**Sus scrofa YWHAB (Tyrosine 3-monooxygenase/tryptophan 5-monooxygenase activation protein beta) [F1SDR7]**

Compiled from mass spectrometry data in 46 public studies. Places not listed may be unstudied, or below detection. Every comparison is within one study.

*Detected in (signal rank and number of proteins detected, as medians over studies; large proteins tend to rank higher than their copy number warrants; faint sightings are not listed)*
pancreatic ductal organoids | #14 of 8300 (1 study)
caudate nucleus | #23 of 5100 (1 study)
longissimus dorsi muscle | #25 of 5100 (1 study)
stomach fundus | #18 of 2400 (1 study)
duodenum | #25 of 3500 (1 study)
ileum | #26 of 3300 (1 study)
proximal colon | #33 of 3500 (1 study)
jejunum | #35 of 3500 (1 study)
distal colon | #38 of 3200 (1 study)
cecum | #46 of 3500 (1 study)
stomach pylorus | #53 of 3000 (1 study)
peripheral blood mononuclear cells | #68 of 2800 (1 study)
cerebral cortex | #100 of 4600 (1 study)
airway leukocytes | #87 of 2400 (1 study)
lung lower lobe | #100 of 3200 (1 study)
lung upper lobe | #120 of 2900 (1 study)
jejunum | #82 of 1300 (1 study)
lung | #160 of 4200 (2 studies, 84 to 240)
jejunum (Sus scrofa domesticus with Porcine epidemic diarrhea virus) | #94 of 1300 (1 study)
cerebral cortex | #19 of 44 (1 study)
small intestine submucosa | #120 of 1300 (1 study)
pituitary gland | #280 of 6400 (1 study)
lung | #190 of 2800 (2 studies, 92 to 300)
glomerulus | #160 of 1400 (1 study)
pancreas | #370 of 6500 (2 studies, 98 to 640)
right atrium | #360 of 5200 (1 study)
endometrium | #400 of 5100 (1 study)
left ventricle | #400 of 5000 (1 study)
left atrium | #410 of 5200 (1 study)
breast | #270 of 2200 (1 study)
right ventricle | #420 of 5000 (1 study)
artery | #280 of 2100 (1 study)
bladder urothelium | #140 of 490 (1 study)
heart left ventricle | #320 of 2400 (2 studies, 310 to 340)
kidney | #410 of 3300 (1 study)
liver | #460 of 3700 (2 studies, 270 to 660)
anterior pituitary cells | #750 of 6400 (1 study)
fermented sausage (Sus scrofa with Lactococcus lactis) | #420 of 1900 (1 study)
vocal fold | #400 of 1600 (1 study)
heart | #380 of 1400 (1 study)
blood plasma | #360 of 1000 (1 study)
skeletal muscle | #510 of 1900 (2 studies, 290 to 740)
cerebrospinal fluid | #410 of 740 (1 study)
sperm | #680 of 1800 (1 study)
heart | #800 of 2400 (1 study)
sperm | #810 of 1700 (1 study)
granulosa cells | #1300 of 3700 (2 studies, 850 to 1700)
oocytes | #940 of 1700 (1 study)

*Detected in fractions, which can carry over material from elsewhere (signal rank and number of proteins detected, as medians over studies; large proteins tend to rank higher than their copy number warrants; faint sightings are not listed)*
small intestine, extracellular matrix | #30 of 700 (1 study)
kidney, cytosol | #120 of 1600 (1 study)
stomach, extracellular matrix | #74 of 560 (1 study)
small intestine, decellularized extracellular matrix | #88 of 320 (1 study)
seminal plasma, extracellular vesicles | #200 of 1500 (4 studies, 130 to 370)
liver, microsomes | #240 of 1600 (1 study)
gastric parietal cells, tubulovesicles | #340 of 2400 (1 study)
artery, decellularized extracellular matrix | #350 of 2400 (1 study)
liver, cytosol | #270 of 1300 (1 study)
gastric parietal cells, stimulation-associated vesicles | #400 of 2400 (1 study)
breast, decellularized extracellular matrix | #330 of 1300 (1 study)

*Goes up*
blood plasma of female Yorkshire pigs depleted of abundant proteins, 36 h into the experiment; abdominal sepsis with early APRV vs sham laparotomy: 1.9x (n=4)

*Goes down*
longissimus dorsi muscle of large-body Lijiang pigs; 6 months vs 0 months old, large-body Lijiang pigs: 2x (n=3)